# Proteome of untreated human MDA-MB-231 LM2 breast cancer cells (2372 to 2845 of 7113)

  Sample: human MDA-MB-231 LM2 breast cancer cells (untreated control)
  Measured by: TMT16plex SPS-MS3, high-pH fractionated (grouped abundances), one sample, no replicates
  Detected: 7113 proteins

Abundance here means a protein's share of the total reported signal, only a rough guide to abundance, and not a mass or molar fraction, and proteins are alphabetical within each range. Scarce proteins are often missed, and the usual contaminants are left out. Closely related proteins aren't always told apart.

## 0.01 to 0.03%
Epididymis secretory sperm binding protein (A0A384MDR8); Epididymis secretory sperm binding protein (A0A384MDW6); Epididymis secretory sperm binding protein (A0A384N652); Epididymis secretory sperm binding protein (A0A384P5L6); AP2-associated protein kinase 1 (AAK1); ATP-binding cassette sub-family C member 4 (ABCC4); ABHD14A-ACY1 readthrough (ABHD14A-ACY1); Abl interactor 1 (ABI1); BRISC complex subunit Abraxas 2 (ABRAXAS2); Acyl-CoA-binding domain-containing protein 5 (ACBD5); Acetyl-coenzyme A synthetase, cytoplasmic (ACSS2); ATPase family gene 2 protein homolog B (AFG2B); RAC-gamma serine/threonine-protein kinase (AKT3); Aldehyde dehydrogenase 2 family (Mitochondrial), isoform CRA_c (ALDH2); Aldehyde dehydrogenase family 3 member A2 (ALDH3A2); AMP deaminase (AMPD2); Ankyrin repeat and IBR domain-containing protein 1 (ANKIB1); Anoctamin-10 (ANO10); Annexin A4 (ANXA4); AP-1 complex subunit gamma-like 2 (AP1G2); ADP-ribosylation factor GTPase-activating protein 3 (ARFGAP3); ARHGAP45 (ARHGAP45); ARHGEF11 (ARHGEF11); ARHGEF12 (ARHGEF12); Rho guanine nucleotide exchange factor 7 (ARHGEF7).
E3 ubiquitin-protein ligase ARIH2 (ARIH2); Armadillo repeat-containing protein 8 (ARMC8); Arginyl-tRNA--protein transferase 1 (ATE1); Autophagy-related protein 2 homolog B (ATG2B); Phospholipid-transporting ATPase IF (ATP11B); ATP synthase peripheral stalk subunit d, mitochondrial (ATP5PD); Tyrosine-protein kinase receptor UFO (AXL); Beta-2-microglobulin (B2M); cDNA FLJ61383, highly similar to Serine/threonine-protein kinase 24 (B4DT57); cDNA FLJ56561 (B4E2S3); HSPC142 protein, isoform CRA_a (BABAM1); BAG family molecular chaperone regulator 4 (BAG4); Bromodomain adjacent to zinc finger domain protein 1A (BAZ1A); HMG box transcription factor BBX (BBX); BIVM-ERCC5 readthrough (BIVM-ERCC5); cDNA, FLJ95010, highly similar to Homo sapiens Bloom syndrome (BLM), mRNA (BLM); BMP-2-inducible protein kinase (BMP2K); Lys-63-specific deubiquitinase BRCC36 (BRCC3); Fanconi anemia group J protein (BRIP1); Protein BUD31 homolog (BUD31); Chromosome 11 open reading frame 54, isoform CRA_a (C11orf54); Up-regulated in lung cancer 2 (C14orf169); Chromosome 3 open reading frame 38 isoform 1 (C3orf38); Splicing factor C9orf78 (C9orf78); Carbonic anhydrase 12 (CA12).
CDK2-associated and cullin domain-containing protein 1 (CACUL1); Calcium/calmodulin-dependent protein kinase type II subunit delta (CAMK2D); Calcium/calmodulin-dependent protein kinase type II subunit gamma (CAMK2G); Calpain-7 (CAPN7); Capping protein (Actin filament) muscle Z-line, alpha 2 (CAPZA2); Caspase-3 (CASP3); Chromobox homolog 3 (HP1 gamma homolog, Drosophila) (CBX3); Coiled-coil domain-containing protein 124 (CCDC124); Coiled-coil domain-containing protein 22 (CCDC22); Coiled-coil domain-containing protein 43 (CCDC43); Coiled-coil domain-containing protein 86 (CCDC86); Uncharacterized protein (CCDC91); Cyclin-H (CCNH); Vacuolar fusion protein CCZ1 homolog B (CCZ1B); Tetraspanin (CD151); Cell division cycle protein 23 homolog (CDC23); Pre-mRNA-processing factor 17 (CDC40); Cyclin-dependent kinase 13 (CDK13); Cyclin-dependent kinase 2 (CDK2); Cyclin-dependent kinase 4 (CDK4); CDK5 regulatory subunit-associated protein 3 (CDK5RAP3); CUG triplet repeat, RNA binding protein 1, isoform CRA_c (CELF1); Centrosomal protein of 44 kDa (CEP44); Cofilin 2 (Muscle), isoform CRA_a (CFL2); Chromodomain helicase DNA binding protein 1-like isoform A (CHD1L).
Charged multivesicular body protein 5 (CHMP5); Chromosome transmission fidelity protein 18 homolog (CHTF18); Cytosolic iron-sulfur assembly component 3 (CIAO3); Cip1-interacting zinc finger protein (CIZ1); Putative lipid scramblase CLPTM1 (CLPTM1); Clathrin light chain (CLTB); Metal transporter CNNM3 (CNNM3); Protein canopy homolog 2 (CNPY2); Trinucleotide repeat containing 5, isoform CRA_c (CNPY3); Bifunctional coenzyme A synthase (COASY); Conserved oligomeric Golgi complex subunit 7 (COG7); COMMD3-BMI1 readthrough (COMMD3-BMI1); COP9 signalosome complex subunit 7a (COPS7A); Copine-8 (CPNE8); Serine/threonine-protein phosphatase CPPED1 (CPPED1); Cleavage and polyadenylation specificity factor subunit 6 (CPSF6); Quinone oxidoreductase-like protein 1 (CRYZL1); Casein kinase I isoform delta (CSNK1D); CSTB protein (CSTB); Cystathionine gamma-lyase (CTH); Spliceosome-associated protein CWC27 homolog (CWC27); CXXC motif containing zinc binding protein (CZIB); Dihydroxyacetone kinase 2 homolog (Yeast), isoform CRA_a (DAK); Small ribosomal subunit protein mS29 (DAP3); Drebrin-like protein (DBNL).
DDB1- and CUL4-associated factor 7 (DCAF7); DET1- and DDB1-associated protein 1 (DDA1); Putative hydrolase DDAH2 (DDAH2); DENN domain-containing protein 10 (DENND10); Desmin, isoform CRA_a (DES); DNA fragmentation factor subunit alpha (DFFA); Dehydrogenase/reductase SDR family member 7B (DHRS7B); rRNA adenine N(6)-methyltransferase (DIMT1); DIS3-like exonuclease 1 (DIS3L); Dihydrolipoyllysine-residue succinyltransferase component of 2-oxoglutarate dehydrogenase complex, mitochondrial (DLST); DnaJ homolog subfamily C member 10 (DNAJC10); Dr1-associated corepressor (DRAP1); tRNA-uridine aminocarboxypropyltransferase 1 (DTWD1); Deoxyuridine 5'-triphosphate nucleotidohydrolase, mitochondrial (DUT); Dynein light chain roadblock-type 1 (DYNLRB1); Delta(3,5)-Delta(2,4)-dienoyl-CoA isomerase, mitochondrial (ECH1); Endothelial differentiation-related factor 1 (EDF1); Histone-lysine N-methyltransferase EHMT2 (EHMT2); Eukaryotic translation initiation factor 1, isoform CRA_a (EIF1); Translation initiation factor eIF2B subunit epsilon (EIF2B5); Elongator complex protein 3 (ELP3); Elongator complex protein 4 (ELP4); Echinoderm microtubule-associated protein-like 2 (EML2); Protein enabled homolog (ENAH); Enolase-phosphatase E1 (ENOPH1).
Ectopic P granules protein 5 homolog (EPG5); EPM2A-interacting protein 1 (EPM2AIP1); General transcription and DNA repair factor IIH helicase subunit XPD (ERCC2); DNA repair endonuclease XPF (ERCC4); Erlin-2 (ERLIN2); Exosome complex component RRP43 (EXOSC8); Tissue factor (F3); Serine protease FAM111B (FAM111B); Protein FAM208B (FAM208B); Family with sequence similarity 82, member C, isoform CRA_a (FAM82A2); F-box/LRR-repeat protein 18 (FBXL18); F-BAR domain only protein 2 (FCHO2); Farnesyl pyrophosphate synthase (FDPS); Pre-mRNA 3'-end-processing factor FIP1 (FIP1L1); cDNA, FLJ96419, highly similar to Homo sapiens fructosamine-3-kinase-related protein (FN3KRP), mRNA (FN3KRP); Farnesyltransferase, CAAX box, alpha, isoform CRA_a (FNTA); FOS-like antigen 1 isoform 1 (FOSL1); Protein FRG1 (FRG1); FERM domain-containing protein 6 (FRMD6); Putative tRNA (cytidine(32)/guanosine(34)-2'-O)-methyltransferase (FTSJ1); Alpha-(1,6)-fucosyltransferase (FUT8); GA binding protein transcription factor, alpha subunit 60kDa (GABPA); UDP-glucose 4-epimerase (GALE); Ribosome biogenesis protein NOP53 (GLTSCR2); Glia maturation factor beta (GMFB).
Mannose-1-phosphate guanylyltransferase catalytic subunit beta (GMPPB); Golgi membrane protein 1 (GOLM1); Golgi phosphoprotein 3 (GOLPH3); cDNA FLJ77796, highly similar to Homo sapiens evolutionarily conserved G-patch domain containing protein mRNA (GPATCH1); COP9 signalosome complex subunit 1 (GPS1); Glutamate-rich WD repeat-containing protein 1 (GRWD1); Glutathione S-transferase kappa 1 (GSTK1); Glutathione S-transferase Mu 2 (GSTM2); Transcription initiation factor IIE subunit beta (GTF2E2); General transcription factor IIF subunit 1 (GTF2F1); cDNA, FLJ93435, highly similar to Homo sapiens general transcription factor IIH, polypeptide 1 (62kD subunit) (GTF2H1), mRNA (GTF2H1); General transcription factor 3C polypeptide 5 (GTF3C5); Histone acetyltransferase type B catalytic subunit (HAT1); HAUS augmin-like complex subunit 6 (HAUS6); Epididymis secretory sperm binding protein (HINT1); Non-histone chromosomal protein HMG-14 (HMGN1); Heterogeneous nuclear ribonucleoprotein H2 (HNRNPH2); Harvey rat sarcoma viral oncoprotein isoform A (HRAS); cDNA FLJ13198 fis, clone NT2RP3004454, highly similar to Heparan sulfate 2-O-sulfotransferase 1 (HS2ST1); Epididymis secretory sperm binding protein (HSD17B10); Very-long-chain 3-oxoacyl-CoA reductase (HSD17B12); Heat shock 70 kDa protein 13 (HSPA13); Isocitrate dehydrogenase [NAD] subunit beta, mitochondrial (IDH3B); Interleukin-6 receptor subunit beta (IL6ST); Inner centromere protein (INCENP).
Integrator complex subunit 5 (INTS5); Interferon regulatory factor 2-binding protein 2 (IRF2BP2); Immunity-related GTPase family Q protein (IRGQ); Integrin beta-5 (ITGB5); Integral membrane protein 2C, isoform CRA_a (ITM2C); Protein IWS1 homolog (IWS1); Protein jagged-1 (JAG1); Jupiter microtubule associated homolog 2 (JPT2); Histone acetyltransferase KAT7 (KAT7); Intermediate conductance calcium-activated potassium channel protein 4 (KCNN4); BTB/POZ domain-containing protein KCTD12 (KCTD12); Kelch-like ECH-associated protein 1, isoform CRA_a (KEAP1); Kinesin-like protein KIF2A (KIF2A); Kinesin-like protein KIF3A (KIF3A); LanC-like protein 2 (LANCL2); Galectin (LGALS3); Galectin (LGALS8); DNA ligase 3 (LIG3); LIM and senescent cell antigen-like-containing domain protein 1 (LIMS1); Lysophosphatidylcholine acyltransferase 1 (LPCAT1); Leucine-rich repeat-containing protein 20 (LRRC20); Leucine rich repeat containing 8 family, member A, isoform CRA_a (LRRC8A); Leucine-rich repeat and WD repeat-containing protein 1 (LRWD1); Protein LSM12 (LSM12); Protein LSM14 homolog B (LSM14B).
Putative RNA-binding protein Luc7-like 1 (LUC7L); Tyrosine-protein kinase Lyn (LYN); MAP kinase-activating death domain protein (MADD); Mitogen-activated protein kinase kinase kinase 20 (MAP3K20); Mitogen-activated protein kinase (MAPK9); Microtubule-associated protein RP/EB family member 2 (MAPRE2); MAP/microtubule affinity-regulating kinase 3 (MARK3); Methyl-CpG-binding domain protein 3 (MBD3); Mediator of RNA polymerase II transcription subunit 16 (MED16); Epididymis secretory sperm binding protein (MED17); Mediator of RNA polymerase II transcription subunit 23 (MED23); N(6)-adenosine-methyltransferase non-catalytic subunit METTL14 (METTL14); Mitofusin-1 (MFN1); [F-actin]-monooxygenase MICAL3 (MICAL3); Calcium uptake protein 1, mitochondrial (MICU1); Ubiquitin carboxyl-terminal hydrolase MINDY-3 (MINDY3); cDNA FLJ61235, weakly similar to WD repeat protein YBL104C (MIOS); Proliferation marker protein Ki-67 (MKI67); Hypothetical rhabdomyosarcoma antigen MU-RMS-40.5 (MLH1); cDNA FLJ38504 fis, clone HCHON2000156, highly similar to Mortality factor 4-like protein 1 (MORF4L1); Multiple PDZ domain protein (MPDZ); Mannose-6-phosphate isomerase (MPI); 55 kDa erythrocyte membrane protein (MPP1); 3-mercaptopyruvate sulfurtransferase (MPST); Large ribosomal subunit protein uL1m (MRPL1).
cDNA FLJ53652, highly similar to Mitochondrial 28S ribosomal protein S27 (MRPS27); cDNA FLJ56904, highly similar to RNA-binding protein Musashi homolog 2 (MSI2); Metallothionein-2 (MT2A); Mitochondrial carrier homolog 2 (MTCH2); Microtubule cross-linking factor 1 (MTCL1); Diphosphomevalonate decarboxylase (MVD); Nascent polypeptide-associated complex subunit alpha-2 (NACA2); NCK-interacting protein with SH3 domain (NCKIPSD); cDNA FLJ45605 fis, clone BRTHA3021971, highly similar to Nuclear receptor coactivator 7 (NCOA7); Nuclear distribution protein nudE homolog 1 (NDE1); Protein NEDD1 (NEDD1); Negative elongation factor A (NELFA); MKI67 FHA domain-interacting nucleolar phosphoprotein (NIFK); Nucleolar protein 7, 27kDa, isoform CRA_a (NOL7); NOP14; Nitric oxide synthase-interacting protein (NOSIP); Nuclear receptor subfamily 2 group C member 2 (NR2C2); Glucocorticoid receptor (NR3C1); cDNA FLJ77770, highly similar to Homo sapiens nucleobindin 1 (NUCB1), mRNA (NUCB1); OCIA domain-containing protein 2 (OCIAD2); Origin recognition complex, subunit 2-like (Yeast), isoform CRA_a (ORC2); Oxysterol-binding protein-related protein 5 (OSBPL5); tRNA N6-adenosine threonylcarbamoyltransferase (OSGEP); Ubiquitin thioesterase OTUB2 (OTUB2); Oxidation resistance protein 1 (OXR1).
Prolyl 3-hydroxylase 1 (P3H1); Protein kinase C and casein kinase substrate in neurons protein 3 (PACSIN3); Protein mono-ADP-ribosyltransferase PARP14 (PARP14); Poly [ADP-ribose] polymerase (PARP2); PRKC apoptosis WT1 regulator protein (PAWR); Pre-B-cell leukemia transcription factor-interacting protein 1 (PBXIP1); mRNA (2'-O-methyladenosine-N(6)-)-methyltransferase (PCIF1); PCK2 protein (PCK2); cGMP-dependent 3',5'-cyclic phosphodiesterase (PDE2A); Peroxisomal biogenesis factor 3 (PEX3); Peroxisomal targeting signal 1 receptor (PEX5); Glycerol-3-phosphate phosphatase (PGP); Phosphorylase b kinase regulatory subunit beta (PHKB); Epididymis secretory sperm binding protein Li 132P (PHPT1); GPI transamidase component PIG-T (PIGT); Peptidyl-prolyl cis-trans isomerase NIMA-interacting 4 (PIN4); Plakophilin-2 (PKP2); Pleckstrin homology domain-containing family A member 1 (PLEKHA1); Pleckstrin homology domain-containing family A member 2 (PLEKHA2); Pleckstrin homology domain-containing family F member 2 (PLEKHF2); Perilipin-2 (PLIN2); Mitochondrial-processing peptidase subunit alpha (PMPCA); Paraneoplastic antigen Ma2 (PNMA2); DNA-directed RNA polymerases I and III subunit RPAC1 (POLR1C); Peptidyl-prolyl cis-trans isomerase (PPIC).
Peptidyl-prolyl cis-trans isomerase E (PPIE); Peptidyl-prolyl cis-trans isomerase F, mitochondrial (PPIF); PPP1R18 (PPP1R18); Serine/threonine-protein phosphatase (PPP2CB); Protein kinase C delta type (PRKCD); cDNA, FLJ95691, highly similar to Homo sapiens PRP18 pre-mRNA processing factor 18 homolog (yeast) (PRPF18), mRNA (PRPF18); Peroxiredoxin-like 2A (PRXL2A); Proteasome subunit beta type-10 (PSMB10); PSME3-interacting protein (PSME3IP1); N-acetyltaurine hydrolase (PTER); Tyrosine-protein phosphatase non-receptor type (PTPN2); Receptor-type tyrosine-protein phosphatase F (PTPRF); Pyrroline-5-carboxylate reductase (PYCR2); Glutamine and serine-rich protein 1 (QSER1); Ras-related protein Rab-14 (RAB14); RAB6A protein (RAB6A); Rab5 GDP/GTP exchange factor (RABGEF1); Rab-like protein 6 (RABL6); Retinoic acid-induced protein 1 (RAI1); Ral GTPase-activating protein subunit alpha-1 (RALGAPA1); Ras-related protein Rap-1A (RAP1A); Ras GTPase-activating protein 3 (RASA3); RNA binding protein fox-1 homolog 2 (RBFOX2); Retinoblastoma-like protein 1 (RBL1); RNA-binding protein 12B (RBM12B).
RNA binding motif protein 7, isoform CRA_c (RBM7); Regulator of G-protein signaling 10 (RGS10); Rho-related GTP-binding protein RhoC (RHOC); Ras and Rab interactor 2 (RIN2); Serine/threonine-protein kinase RIO1 (RIOK1); RecQ-mediated genome instability protein 1 (RMI1); E3 ubiquitin-protein ligase RNF149 (RNF149); Replication protein A 14 kDa subunit (RPA3); RNA polymerase II-associated protein 1 (RPAP1); Ribose-5-phosphate isomerase (RPIA); Ribosomal protein L15 (RPL15); RPL21 protein (RPL21); Large ribosomal subunit protein eL43 (RPL37A); Uncharacterized protein (RPRD1A); cDNA, FLJ93148, highly similar to Homo sapiens RCD1 required for cell differentiation1 homolog (S. pombe) (RQCD1), mRNA (RQCD1); Ras-related GTP-binding protein C (RRAGC); Ras-related protein R-Ras (RRAS); RRP15-like protein (RRP15); Ras suppressor protein 1 (RSU1); Protein S100-A4 (S100A4); Myotubularin-related protein 5 (SBF1); Secretory carrier-associated membrane protein 3 (SCAMP3); Selenocysteine lyase (SCLY); Splicing regulator SDE2 (SDE2); Serine dehydratase-like, isoform CRA_a (SDSL).
Sentrin-specific protease 3 (SENP3); Septin-10 (SEPTIN10); Histone-lysine N-methyltransferase SETD7 (SETD7); Probable helicase senataxin (SETX); Endophilin-A2 (SH3GL1); S-phase kinase-associated protein 1 (SKP1); Long-chain fatty acid transport protein 4 (SLC27A4); cDNA, FLJ79488, highly similar to Homo sapiens solute carrier family 43, member 3 (SLC43A3), mRNA (SLC43A3); Kanadaptin (SLC4A1AP); Schlafen family member 5 (SLFN5); SRA stem-loop-interacting RNA-binding protein, mitochondrial (SLIRP); Mothers against decapentaplegic homolog 5 (SMAD5); SWI/SNF-related matrix-associated actin-dependent regulator of chromatin subfamily A-like protein 1 (SMARCAL1); SWI/SNF-related matrix-associated actin-dependent regulator of chromatin subfamily B member 1 (SMARCB1); Structural maintenance of chromosomes protein 6 (SMC6); Beta-2-syntrophin (SNTB2); Sorting nexin-7 (SNX7); Superoxide dismutase [Cu-Zn] (SOD1); Sortilin (SORT1); Transcription factor Sp1 (SP1); Maspardin (SPG21); Spindlin-1 (SPIN1); Sepiapterin reductase (SPR); Serine palmitoyltransferase, long chain base subunit 2, isoform CRA_a (SPTLC2); cDNA FLJ76823, highly similar to Homo sapiens splicing factor, arginine/serine-rich 6 (SFRS6), mRNA (SRSF6).
Testicular secretory protein Li 54 (STAMBP); Serine/threonine-protein kinase 38 (STK38); Spermatid perinuclear RNA binding protein isoform 2 (STRBP); E3 ubiquitin-protein ligase CHIP (STUB1); cDNA, FLJ95525, highly similar to Homo sapiens synapse associated protein 1, SAP47 homolog (Drosophila) (SYAP1), mRNA (SYAP1); Transgelin (TAGLN); TBC1 domain family member 2B (TBC1D2B); Tubulin-folding cofactor B (TBCB); TRPM8 channel-associated factor 1 (TCAF1); cDNA FLJ10554 fis, clone NT2RP2002385, highly similar to Synaptic glycoprotein SC2 (TECR); Transforming growth factor-beta receptor-associated protein 1 (TGFBRAP1); THO complex subunit 6 (THOC6); Translation machinery-associated protein 16 (TMA16); Thioredoxin-related transmembrane protein 1 (TMX1); Tumor necrosis factor receptor superfamily member 21 (TNFRSF21); Mitochondrial import receptor subunit TOM40 homolog (TOMM40); Torsin-1A-interacting protein 2 (TOR1AIP2); TOX high mobility group box family member 4 (TOX4); Cellular tumor antigen p53 (TP53); Trophoblast glycoprotein (TPBG); Tumor protein D52 (TPD52); cDNA FLJ39026 fis, clone NT2RP7005675 (TRAPPC11); Tripartite motif-containing 24, isoform CRA_a (TRIM24); Pachytene checkpoint protein 2 homolog (TRIP13); Activating signal cointegrator 1 (TRIP4).
tRNA (guanine(26)-N(2))-dimethyltransferase (TRMT1); Tuberous sclerosis 2 isoform D (TSC2); TSC22 domain family protein 1 (TSC22D1); Tetratricopeptide repeat protein 4 (TTC4); Dual specificity protein kinase TTK (TTK); Terminal uridylyltransferase 4 (TUT4); NEDD8-conjugating enzyme Ubc12 (UBE2M); Ubiquitin-conjugating enzyme E2 variant 2 (UBE2V2); cDNA FLJ75097, highly similar to Homo sapiens upstream binding protein 1 (LBP-1a) (UBP1), mRNA (UBP1); cDNA FLJ56541, highly similar to Ubiquilin-2 (UBQLN2); Ubiquitin carboxyl-terminal hydrolase (UCHL3); Uridine-cytidine kinase-like 1 (UCKL1); Cytochrome b-c1 complex subunit 1, mitochondrial (UQCRC1); Cytochrome b-c1 complex subunit 2, mitochondrial (UQCRC2); Uroporphyrinogen decarboxylase (UROD); Ubiquitin carboxyl-terminal hydrolase 28 (USP28); U3 small nucleolar RNA-associated protein 18 homolog (UTP18); U3 small nucleolar RNA-associated protein 25 homolog (UTP25); Something about silencing protein 10 (UTP3); Protein VAC14 homolog (VAC14); Spermatogenesis-defective protein 39 homolog (VIPAS39); WW domain-containing adapter protein with coiled-coil (WAC); Actin-binding protein WASF2 (WASF2); WAS protein family homolog 2 (WASH2P); WD repeat-containing protein 70 (WDR70).
Protein Wiz (WIZ); E3 ubiquitin-protein ligase (WWP2); E3 ubiquitin-protein ligase XIAP (XIAP); Exportin-4 (XPO4); X-ray repair complementing defective repair in Chinese hamster cells 1, isoform CRA_b (XRCC1); YEATS domain-containing protein 2 (YEATS2); 3'-5' RNA helicase YTHDC2 (YTHDC2); YTH domain-containing family protein 1 (YTHDF1); YTH domain-containing family protein 2 (YTHDF2); Zinc finger C3HC-type protein 1 (ZC3HC1); E3 ubiquitin-protein ligase ZNF598 (ZNF598); Zinc finger protein 644 (ZNF644); Zinc finger protein 687 (ZNF687); Outer kinetochore KNL1 complex subunit ZWINT (ZWINT).

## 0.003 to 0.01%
Angio-associated migratory cell protein (AAMP); ADP-dependent glucokinase (ADPGK); Mitochondrial inner membrane m-AAA protease component AFG3L2 (AFG3L2); LIM domain-containing protein ajuba (AJUBA); A-kinase anchor protein 10, mitochondrial (AKAP10); Rho guanine nucleotide exchange factor 16 (ARHGEF16); V-type proton ATPase subunit (ATP6V0D1); BPTF-associated chromatin complex component 1 (BACC1); BRCA2 and CDKN1A-interacting protein (BCCIP); Vesicle transport protein SEC20 (BNIP1); CD2 antigen (Cytoplasmic tail) binding protein 2, isoform CRA_a (CD2BP2); Choline/ethanolamine phosphotransferase 1, isoform CRA_b (CEPT1); Chloride channel CLIC-like protein 1 (CLCC1); Lipid scramblase CLPTM1L (CLPTM1L); Uncharacterized protein DNPEP (DNPEP); Dysferlin (DYSF); Protein ecdysoneless homolog (ECD); Eukaryotic translation initiation factor 1A, X-chromosomal (EIF1AX); Ribosomal RNA small subunit methyltransferase NEP1 (EMG1); Polypeptide N-acetylgalactosaminyltransferase 10 (GALNT10); H/ACA ribonucleoprotein complex subunit 1 (GAR1); Protein GOLM2 (GOLM2); Golgi reassembly-stacking protein 2 (GORASP2).
BLOC-2 complex member HPS3 (HPS3); Dynein axonemal assembly factor 10 (HZGJ); Interferon regulatory factor 2-binding protein 1 (IRF2BP1); Voltage-gated potassium channel subunit beta-2 (KCNAB2); Inner nuclear membrane protein Man1 (LEMD3); VIP36-like protein (LMAN2L); Protein LSM14 homolog A (LSM14A); Protein LZIC (LZIC); Mediator of RNA polymerase II transcription subunit 12 (MED12); Small ribosomal subunit protein mS22 (MRPS22); Microtubule cross-linking factor 2 (MTCL2); NEDD4-binding protein 1 (N4BP1); BTB (POZ) domain containing 14B, isoform CRA_a (NACC1); E3 ubiquitin-protein ligase (NEDD4L); Chromosome 6 open reading frame 130, isoform CRA_b (OARD1); Protein-L-isoaspartate(D-aspartate) O-methyltransferase (PCMT1); Bifunctional polynucleotide phosphatase/kinase (PNKP); Phosphoribosyltransferase domain-containing protein 1 (PRTFDC1); Receptor-type tyrosine-protein phosphatase mu (PTPRM); Ras-related protein Ral-A (RALA); Ribonuclease P protein subunit p40 (RPP40); Sorting and assembly machinery component 50 homolog (SAMM50); Nucleoporin SEH1 (SEH1L).
Histone-lysine N-methyltransferase SETDB1 (SETDB1); SH3 domain-containing protein 19 (SH3D19); Superkiller complex protein 2 (SKIV2L); Telomerase-binding protein EST1A (SMG6); Protein sprouty homolog 4 (SPRY4); Serine/arginine-rich splicing factor 11 (SRSF11); Syntaxin-18 (STX18); TBC1 domain family member 23 (TBC1D23); EKC/KEOPS complex subunit TPRKB (TPRKB); cDNA FLJ56028, highly similar to Tripartite motif-containing protein 3 (TRIM3); Transcription termination factor 2 (TTF2); Vacuolar protein sorting-associated protein 41 homolog (VPS41); Chromosome 14 open reading frame 150, isoform CRA_a (WDR89); Zinc finger CCCH domain-containing protein 4 (ZC3H4).